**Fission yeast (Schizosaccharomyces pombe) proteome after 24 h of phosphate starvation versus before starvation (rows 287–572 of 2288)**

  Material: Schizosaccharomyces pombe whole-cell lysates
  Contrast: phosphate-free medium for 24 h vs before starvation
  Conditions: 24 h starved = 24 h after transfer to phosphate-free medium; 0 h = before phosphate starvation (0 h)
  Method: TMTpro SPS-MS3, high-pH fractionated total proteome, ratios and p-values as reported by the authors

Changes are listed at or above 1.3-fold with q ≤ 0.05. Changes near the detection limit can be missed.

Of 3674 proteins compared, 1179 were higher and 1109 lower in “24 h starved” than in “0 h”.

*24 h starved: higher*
gene	protein_name	fold	q
SPAP32A8.02	Uncharacterized oxidoreductase P32A8.02	4.5-fold	3e-09
vps29	Vacuolar protein sorting-associated protein 29	4.4-fold	0.0002
dao1	D-amino-acid oxidase	4.4-fold	5e-09
SPBC23G7.10c	Putative NADPH dehydrogenase C23G7.10c	4.4-fold	5e-08
MDH1	Malate dehydrogenase, mitochondrial	4.4-fold	4e-06
SPBC1198.01	Zinc-type alcohol dehydrogenase-like protein C1198.01	4.4-fold	2e-07
ssa1	Probable heat shock protein ssa1	4.4-fold	3e-05
agl1	Alpha-glucosidase	4.3-fold	0.0004
git11	Guanine nucleotide-binding protein subunit gamma	4.3-fold	1e-07
SPAC15E1.02c	UPF0591 membrane protein C15E1.02c	4.3-fold	1e-08
SPBC30D10.14	Uncharacterized AIM2 family protein C30D10.14	4.3-fold	2e-09
oma1	Mitochondrial metalloendopeptidase OMA1	4.3-fold	1e-05
ish1	Stress response protein ish1	4.3-fold	0.0001
srx1	Sulfiredoxin	4.3-fold	2e-05
gpa1	Guanine nucleotide-binding protein alpha-1 subunit	4.3-fold	7e-08
tum1	Probable 3-mercaptopyruvate sulfurtransferase	4.2-fold	1e-08
rib5	Riboflavin synthase	4.2-fold	2e-08
mug35	Meiotically up-regulated gene 35 protein	4.2-fold	2e-09
ATG10	Ubiquitin-like-conjugating enzyme ATG10	4.2-fold	8e-06
mtx1	Metaxin-1	4.2-fold	0.02
pho1	Acid phosphatase	4.2-fold	2e-05
vtc4	Vacuolar transporter chaperone complex subunit 4	4.2-fold	1e-07
cox2	Cytochrome c oxidase subunit 2	4.1-fold	5e-05
cta3	Sodium/potassium exporting P-type ATPase cta3	4.1-fold	0.0001
SPAC25G10.01	Uncharacterized RNA-binding protein C25G10.01	4.1-fold	4e-11
pol4	DNA polymerase type-X family protein pol4	4.1-fold	5e-09
cao1	Copper amine oxidase 1	4.1-fold	2e-08
gpx1	Glutathione peroxidase-like peroxiredoxin gpx1	4.1-fold	6e-09
SPAC630.07c	Uncharacterized protein C630.07c	4.1-fold	7e-08
SPBC428.10	Uncharacterized protein C428.10	4.1-fold	3e-09
git5	Guanine nucleotide-binding protein subunit beta	4.1-fold	6e-09
SPAC15E1.10	Silencing boundary-establishment protein FUB1-like protein	4-fold	6e-08
atg18	Autophagy-related protein 18	4-fold	2e-08
osm1	Fumarate reductase	4-fold	3e-09
gst2	Glutathione S-transferase 2	4-fold	0.0001
mug190	Meiotically up-regulated gene 190 protein	4-fold	5e-09
kgd2	Probable dihydrolipoyllysine-residue succinyltransferase component of 2-oxoglutarate dehydrogenase complex, mitochondrial	3.9-fold	3e-10
wtf14	Wtf element wtf14	3.9-fold	6e-07
SPBC1861.05	Pseudouridine-metabolizing bifunctional protein C1861.05	3.9-fold	4e-11
atg3	Autophagy-related protein 3	3.9-fold	2e-06
SPBC26H8.11c	Uncharacterized protein C26H8.11c	3.8-fold	1e-05
idh2	Isocitrate dehydrogenase [NAD] subunit 2, mitochondrial	3.8-fold	2e-09
vtc2	Vacuolar transporter chaperone complex subunit 2	3.8-fold	4e-10
SPAC6C3.08	Ankyrin repeat-containing protein C6C3.08	3.8-fold	7e-09
SPAC977.17	Uncharacterized membrane protein C977.17	3.7-fold	0.0002
xrc4	Non-homologous end-joining factor xrc4	3.7-fold	6e-05
glo1	Lactoylglutathione lyase	3.7-fold	2e-09
SPAC1F7.10	Uncharacterized protein C1F7.10	3.7-fold	5e-08
SPBC947.15c	Probable NADH-ubiquinone oxidoreductase C947.15c, mitochondrial	3.7-fold	5e-10
ape4	Aspartyl aminopeptidase 1	3.7-fold	2e-09
trf1	Telomeric DNA-binding factor trf1	3.6-fold	0.003
ach1	Acetyl-CoA hydrolase	3.6-fold	1e-09
SPBC12C2.04	Uncharacterized protein C12C2.04	3.6-fold	2e-06
atg1	Serine/threonine-protein kinase atg1	3.6-fold	2e-07
SPAC688.03c	Uncharacterized protein C688.03c	3.6-fold	1e-07
SPBP35G2.12	Uncharacterized Nudix hydrolase P35G2.12	3.6-fold	2e-09
SPAC869.06c	Uncharacterized hemerythrin-like protein C869.06c	3.6-fold	8e-05
SPAC23D3.17	Uncharacterized protein C23D3.17	3.6-fold	3e-09
atg15	Putative lipase atg15	3.6-fold	3e-07
pmp20	Peroxisomal membrane associated protein 20	3.5-fold	3e-09
SPBC21C3.03	ABC1 family protein C21C3.03, mitochondrial	3.5-fold	4e-08
urm1	Ubiquitin-related modifier 1	3.5-fold	0.005
SPAC17G6.03	Uncharacterized protein C17G6.03	3.5-fold	1e-07
gep4	Probable phosphatidylglycerophosphatase, mitochondrial	3.5-fold	2e-09
idh1	Isocitrate dehydrogenase [NAD] subunit 1, mitochondrial	3.5-fold	4e-11
SPBC19C7.04c	Uncharacterized protein C19C7.04c	3.5-fold	7e-09
cox12	Cytochrome c oxidase subunit 12, mitochondrial	3.5-fold	2e-06
SPAC27D7.09c	Uncharacterized but2-like protein C27D7.09c	3.5-fold	4e-06
pxa1	PXA domain protein 1	3.5-fold	2e-09
SPBC3H7.05c	Uncharacterized membrane protein C3H7.05c	3.4-fold	7e-05
ssd1	Succinate-semialdehyde dehydrogenase [NADP(+)] 1	3.4-fold	1e-09
SPAC1399.05c	Uncharacterized transcriptional regulatory protein C1399.05c	3.4-fold	1e-06
SPCC594.04c	Uncharacterized protein C594.04c	3.4-fold	3e-05
SPAC29B12.13	Uncharacterized lyase C29B12.13	3.4-fold	1e-08
urg3	Protein urg3	3.4-fold	1e-07
kgd1	2-oxoglutarate dehydrogenase, mitochondrial	3.4-fold	3e-10
urg1	Uracil-regulated protein 1	3.4-fold	5e-07
SPBC8E4.04	Uncharacterized oxidoreductase C8E4.04	3.4-fold	4e-09
jmj1	JmjC domain-containing protein 1	3.4-fold	3e-07
psp3	Subtilase-type proteinase psp3	3.4-fold	1e-09
SPAC343.06c	Phospholipid scramblase family protein C343.06c	3.4-fold	4e-08
bqt4	Bouquet formation protein 4	3.3-fold	3e-08
ntp1	Cytosolic neutral trehalase	3.3-fold	3e-09
SPAC24B11.05	Uncharacterized protein C24B11.05	3.3-fold	3e-09
SPAC1399.04c	Uracil phosphoribosyltransferase 2	3.3-fold	6e-06
kgd4	Alpha-ketoglutarate dehydrogenase subunit 4, mitochondrial	3.3-fold	2e-08
sdh3	Succinate dehydrogenase cytochrome B subunit, mitochondrial	3.3-fold	0.01
spd2	S-phase delaying protein 2	3.3-fold	6e-06
pi027	Uncharacterized membrane protein P22H7.04	3.3-fold	4e-09
SPAC23A1.17	SH3 domain-containing protein C23A1.17	3.3-fold	5e-09
gto2	Glutathione S-transferase omega-like 2	3.3-fold	1e-08
stb3	Protein STB3 homolog	3.3-fold	3e-05
dpp1	Probable diacylglycerol pyrophosphate phosphatase 1	3.2-fold	2e-05
gyp1	GTPase-activating protein gyp1	3.2-fold	7e-06
SPBC18E5.10	NADH-ubiquinone oxidoreductase 51 kDa subunit homolog SPBC18E5.10, mitochondrial	3.2-fold	1e-06
isp4	Sexual differentiation process protein isp4	3.2-fold	7e-07
fsc1	FAS1 domain-containing protein fsc1	3.2-fold	2e-10
nvj2	Nucleus-vacuole junction protein 2	3.2-fold	3e-09
SPCC63.14	Uncharacterized protein C63.14	3.2-fold	5e-09
sld5	DNA replication complex GINS protein sld5	3.2-fold	0.003
SPAC20G4.05c	Protein adenylyltransferase SelO, mitochondrial	3.2-fold	2e-06
pil1	Probable sphingolipid long chain base-responsive protein pil1	3.2-fold	1e-10
cox13	Cytochrome c oxidase subunit 13, mitochondrial	3.2-fold	1e-07
mic10	MICOS complex subunit mic10	3.2-fold	3e-08
kex1	Pheromone-processing carboxypeptidase kex1	3.2-fold	9e-09
SPAC1F7.09c	Probable allantoicase	3.2-fold	4e-08
atp14	ATP synthase subunit H, mitochondrial	3.2-fold	1e-07
cit1	Probable citrate synthase, mitochondrial	3.2-fold	5e-09
oxr1	Oxidation resistance protein 1	3.1-fold	0.0002
tps2	Trehalose-phosphatase	3.1-fold	2e-09
yme2	Mitochondrial escape protein 2	3.1-fold	1e-09
new16	Cytochrome c oxidase subunit 6B-like protein new16	3.1-fold	0.008
SPCPB16A4.07	Uncharacterized protein PB16A4.07	3.1-fold	0.0002
SPAC2E11.08	Putative dipeptidyl aminopeptidase C2E11.08	3.1-fold	4e-09
fis1	Mitochondrial fission 1 protein	3.1-fold	3e-06
cob	Cytochrome b	3.1-fold	3e-05
pka1	cAMP-dependent protein kinase catalytic subunit	3.1-fold	1e-08
SPCC1919.12c	Vacuolar membrane protease	3.1-fold	1e-10
SPAC1039.06	D-serine dehydratase	3.1-fold	9e-09
SPBC1271.14	Arginine biosynthesis bifunctional protein ArgJ, mitochondrial	3.1-fold	4e-09
ndk1	Nucleoside diphosphate kinase	3-fold	1e-07
SPAC3A11.07	Probable NADH-ubiquinone oxidoreductase C3A11.07, mitochondrial	3-fold	3e-09
SPAC16C9.01c	Uncharacterized protein C16C9.01c	3-fold	3e-10
hsp104	Heat shock protein 104	3-fold	2e-09
SPAC30D11.01c	Uncharacterized family 31 glucosidase C30D11.01c	3-fold	2e-06
psu1	Probable secreted beta-glucosidase PSU1	3-fold	0.0001
xks1	Xylulose kinase	3-fold	2e-09
spt4	Transcription elongation factor spt4	3-fold	0.0001
SPAC17C9.06	SAM50-like protein SPAC17C9.06	3-fold	3e-09
SPCC338.06c	Heat shock protein homolog C338.06c	3-fold	3e-05
SPBC14F5.13c	Alkaline phosphatase	3-fold	2e-09
las21	GPI ethanolamine phosphate transferase 2	2.9-fold	5e-09
ptc1	Protein phosphatase 2C homolog 1	2.9-fold	7e-08
azr1	5-azacytidine resistance protein azr1	2.9-fold	3e-07
SPCC1235.01	Uncharacterized protein C1235.01	2.9-fold	1e-08
qcr2	Cytochrome b-c1 complex subunit 2, mitochondrial	2.9-fold	4e-09
cox5	Cytochrome c oxidase polypeptide 5, mitochondrial	2.9-fold	9e-08
sst2	AMSH-like protease sst2	2.9-fold	6e-07
SPAC521.03	NADP-dependent 3-hydroxy acid dehydrogenase	2.9-fold	3e-09
fhn1	Non-classical export protein 2 homolog	2.9-fold	2e-05
cmb1	Cytosine-containing mismatch-binding protein 1	2.9-fold	5e-07
sdh1	Probable succinate dehydrogenase [ubiquinone] flavoprotein subunit, mitochondrial	2.9-fold	1e-10
mmf2	Protein mmf2, mitochondrial	2.9-fold	2e-07

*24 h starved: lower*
symbol	name	fold	q
rpl2402	Large ribosomal subunit protein eL24B	4-fold	8e-08
rps1201	Small ribosomal subunit protein eS12A	4-fold	5e-08
rps7	Small ribosomal subunit protein eS7	4-fold	3e-09
rps1001	Small ribosomal subunit protein eS10A	4-fold	5e-08
cdc22	Ribonucleoside-diphosphate reductase large chain	3.9-fold	3e-09
rpl701	Large ribosomal subunit protein uL30C	3.9-fold	4e-09
rpp103	Large ribosomal subunit protein P1C	3.9-fold	3e-06
rps29	Small ribosomal subunit protein uS14	3.9-fold	3e-09
rpl901	Large ribosomal subunit protein uL6A	3.9-fold	6e-09
rpl2502	Large ribosomal subunit protein uL23B	3.9-fold	2e-06
mug64	Meiotically up-regulated gene 64 protein	3.9-fold	9e-09
adi1	Acireductone dioxygenase	3.9-fold	8e-09
SPBC1271.07c	Uncharacterized N-acetyltransferase C1271.07c	3.9-fold	9e-06
SPCC965.12	Uncharacterized dipeptidase C965.12	3.8-fold	0.0001
rpl301	Large ribosomal subunit protein uL3A	3.8-fold	2e-05
rpl4301	Large ribosomal subunit protein eL43A	3.8-fold	6e-08
SPAC1039.01	Uncharacterized amino-acid permease C1039.01	3.8-fold	5e-06
mep33	mRNA export protein 33	3.8-fold	3e-09
rps2	Small ribosomal subunit protein uS5	3.8-fold	3e-09
nsa2	Ribosome biogenesis protein nsa2	3.8-fold	2e-09
rps20	Small ribosomal subunit protein uS10	3.7-fold	5e-08
rps801	Small ribosomal subunit protein eS8A	3.7-fold	6e-08
tsr1	Ribosome biogenesis protein tsr1	3.7-fold	3e-08
rmi1	RecQ-mediated genome instability protein 1	3.7-fold	6e-09
lia1	Deoxyhypusine hydroxylase	3.7-fold	2e-10
SPCP1E11.10	Ankyrin repeat-containing protein P1E11.10	3.7-fold	3e-07
rps1102	Small ribosomal subunit protein uS17B	3.7-fold	6e-10
nop16	Nucleolar protein 16	3.7-fold	1e-09
SPCC364.06	Putative nucleosome assembly protein C364.06	3.6-fold	2e-09
rio2	Serine/threonine-protein kinase rio2	3.6-fold	6e-09
byr3	Cellular nucleic acid-binding protein homolog	3.6-fold	4e-09
SPBPB10D8.02c	Uncharacterized sulfatase PB10D8.02c	3.6-fold	0.0001
rps2201	Small ribosomal subunit protein uS8A	3.6-fold	3e-09
rpl2501	Large ribosomal subunit protein uL23A	3.6-fold	8e-10
plb1	Lysophospholipase 1	3.6-fold	0.001
rps002	Small ribosomal subunit protein uS2B	3.5-fold	7e-10
SPAC8F11.04	Putative ribosome biogenesis protein C8F11.04	3.5-fold	9e-10
mrd1	Multiple RNA-binding domain-containing protein 1	3.5-fold	4e-09
SPBC543.02c	DnaJ homolog subfamily C member 7 homolog	3.5-fold	2e-09
tif212	Probable eukaryotic translation initiation factor 2 subunit beta	3.5-fold	5e-09
cue3	CUE domain-containing protein 3	3.5-fold	2e-08
met6	Homoserine O-acetyltransferase	3.5-fold	7e-08
doa10	ERAD-associated E3 ubiquitin-protein ligase doa10	3.4-fold	8e-09
fap1	FKBP12-associated protein 1 homolog	3.4-fold	6e-11
SPCC736.07c	Uncharacterized protein C736.07c	3.4-fold	4e-09
SPCC622.14	Uncharacterized protein C622.14	3.4-fold	2e-09
rpl35	Large ribosomal subunit protein uL29	3.3-fold	7e-08
utp23	rRNA-processing protein utp23	3.3-fold	4e-05
SPBC1198.03c	Uncharacterized protein C1198.03c	3.3-fold	5e-09
rpo41	DNA-directed RNA polymerase, mitochondrial	3.3-fold	4e-07
rpl2801	Large ribosomal subunit protein uL15B	3.3-fold	2e-06
rps901	Small ribosomal subunit protein uS4A	3.3-fold	7e-08
dbp3	ATP-dependent RNA helicase dbp3	3.3-fold	7e-07
sim4	Inner kinetochore subunit sim4	3.3-fold	7e-08
cbf11	Transcription factor cbf11	3.3-fold	6e-07
mis3	KRR1 small subunit processome component homolog	3.3-fold	7e-09
amt1	Ammonium transporter 1	3.3-fold	8e-06
rpp201	Large ribosomal subunit protein P2A	3.3-fold	0.0002
lsg1	Large subunit GTPase 1	3.3-fold	4e-09
rpl102	Large ribosomal subunit protein uL1A	3.2-fold	4e-05
rps1202	Small ribosomal subunit protein eS12B	3.2-fold	6e-08
pus2	tRNA pseudouridine synthase 2	3.2-fold	3e-05
rrp14c	Ribosomal RNA-processing protein 14-C	3.2-fold	2e-07
SPAC13G7.12c	Choline kinase	3.2-fold	3e-09
dea2	Adenine deaminase	3.2-fold	1e-07
ubp3	Probable ubiquitin carboxyl-terminal hydrolase 3	3.2-fold	4e-09
SPAC3F10.08c	Uncharacterized protein C3F10.08c	3.2-fold	2e-09
SPBC13A2.03	Putative phosphatidate cytidylyltransferase	3.2-fold	0.004
rpl1101	Large ribosomal subunit protein uL5A	3.2-fold	2e-09
stm1	Vacuolar arginine/histidine antiporter stm1	3.2-fold	5e-08
has1	ATP-dependent RNA helicase has1	3.2-fold	7e-09
rbp28	Pre-rRNA-processing protein pno1	3.2-fold	3e-06
SPAC1071.03c	Uncharacterized protein C1071.03c	3.2-fold	1e-06
rif1	Telomere length regulator protein rif1	3.1-fold	1e-08
SPBC29A3.16	Ribosome biogenesis regulatory protein homolog	3.1-fold	3e-07
yox1	MBF complex negative regulatory component yox1	3.1-fold	3e-06
ded1	ATP-dependent RNA helicase ded1	3.1-fold	1e-09
rrp36	rRNA biogenesis protein rrp36	3.1-fold	9e-07
rpl42	Large ribosomal subunit protein eL42	3.1-fold	7e-06
nog2	Nucleolar GTP-binding protein 2	3.1-fold	3e-09
SPBC337.12	Zinc finger CCCH domain-containing protein C337.12	3-fold	7e-05
SPBC29A10.10c	Uncharacterized ATP-dependent helicase C29A10.10c	3-fold	1e-05
rpa1	DNA-directed RNA polymerase I subunit rpa1	3-fold	1e-10
msy2	Mechanosensitive ion channel protein Msy2	3-fold	1e-08
sen1	Helicase sen1	3-fold	6e-10
SPBP4H10.14c	Uncharacterized protein P4H10.14c	3-fold	9e-07
mac1	Membrane-anchored protein 1	3-fold	1e-06
SPBC12C2.07c	Spermidine synthase	2.9-fold	1e-08
bud20	Zinc finger protein bud20	2.9-fold	7e-07
SPCC1223.14	Chorismate synthase	2.9-fold	9e-08
zfs1	Zinc finger protein zfs1	2.9-fold	1e-06
hdd1	5'-deoxynucleotidase hdd1	2.9-fold	8e-08
rpl35b	Large ribosomal subunit protein eL33A	2.9-fold	5e-10
SPAC24H6.10c	Putative phospho-2-dehydro-3-deoxyheptonate aldolase	2.9-fold	3e-06
los1	Exportin-T	2.9-fold	2e-07
rps27	Small ribosomal subunit protein eS27	2.9-fold	0.001
SPBC1271.04c	Probable deoxyhypusine synthase	2.9-fold	4e-08
SPCC825.01	Uncharacterized ABC transporter ATP-binding protein C825.01	2.9-fold	2e-07
sda1	Protein sda1	2.9-fold	3e-09
rpp203	Large ribosomal subunit protein P2C	2.9-fold	8e-05
SPAP7G5.06	Uncharacterized amino-acid permease P7G5.06	2.9-fold	7e-07
SPAC2C4.12c	Putative tRNA 2'-phosphotransferase	2.9-fold	4e-09
SPBC3B8.06	Uncharacterized membrane protein C3B8.06	2.9-fold	2e-08
SPAC6G9.14	Pumilio domain-containing protein C6G9.14	2.9-fold	4e-09
sbp1	Ran-specific GTPase-activating protein 1	2.9-fold	3e-05
sds21	Serine/threonine-protein phosphatase PP1-2	2.8-fold	1e-10
SPBC36.01c	Uncharacterized transporter C36.01c	2.8-fold	5e-07
rpp202	Large ribosomal subunit protein P2B	2.8-fold	8e-05
sre1	Sterol regulatory element-binding protein 1	2.8-fold	5e-09
nop12	Nucleolar protein 12	2.8-fold	1e-07
krs1	Lysine--tRNA ligase, cytoplasmic	2.8-fold	1e-07
dus2	tRNA-dihydrouridine(20) synthase [NAD(P)+]	2.8-fold	9e-10
SPBC1711.05	LisH domain-containing protein C1711.05	2.8-fold	6e-06
rps2401	Small ribosomal subunit protein eS24A	2.8-fold	4e-07
SPAC17G8.08c	GDT1-like protein C17G8.08c	2.8-fold	0.0001
rki1	Ribose-5-phosphate isomerase	2.8-fold	3e-08
ctk3	CTD kinase subunit gamma	2.8-fold	0.0001
nbp35	Cytosolic Fe-S cluster assembly factor nbp35	2.8-fold	3e-08
rex2	Probable oligoribonuclease	2.8-fold	2e-07
alr2	Putative alanine racemase 2	2.8-fold	0.0001
SPAC458.02c	Uncharacterized protein C458.02c	2.8-fold	6e-09
tif5	Probable eukaryotic translation initiation factor 5	2.8-fold	6e-07
SPAC24B11.07c	Uncharacterized protein C24B11.07c	2.8-fold	5e-08
fcf2	rRNA-processing protein fcf2	2.8-fold	7e-09
gas2	1,3-beta-glucanosyltransferase gas2	2.8-fold	0.008
dbp9	ATP-dependent RNA helicase dbp9	2.8-fold	1e-08
ppr3	Mitochondrial 15S rRNA processing factor ppr3	2.7-fold	4e-08
SPBC405.02c	Uncharacterized protein C405.02c	2.7-fold	0.0005
sks2	Ribosome-associated molecular chaperone sks2	2.7-fold	3e-09
SPAC1527.03	Uncharacterized HTH La-type RNA-binding protein C1527.03	2.7-fold	8e-08
rrp16	Ribosome biogenesis protein NOP53	2.7-fold	5e-09
rpl44	Large ribosomal subunit protein eL28	2.7-fold	6e-08
apt1	Adenine phosphoribosyltransferase	2.7-fold	9e-09
liz1	Pantothenate transporter liz1	2.7-fold	0.002
dpb3	DNA polymerase epsilon subunit C	2.7-fold	5e-06
spn7	Septin homolog spn7	2.7-fold	3e-08
SPBC215.06c	UPF0743 protein C215.06c	2.7-fold	4e-11
trm11	tRNA (guanine(10)-N(2))-methyltransferase	2.7-fold	1e-06
mri1	Methylthioribose-1-phosphate isomerase	2.7-fold	1e-09
rad8	DNA repair protein rad8	2.7-fold	0.0003
egd2	Nascent polypeptide-associated complex subunit alpha	2.7-fold	3e-09
upf3	Nonsense-mediated mRNA decay protein 3	2.6-fold	4e-06
dus3	tRNA-dihydrouridine(47) synthase [NAD(P)(+)]	2.6-fold	1e-08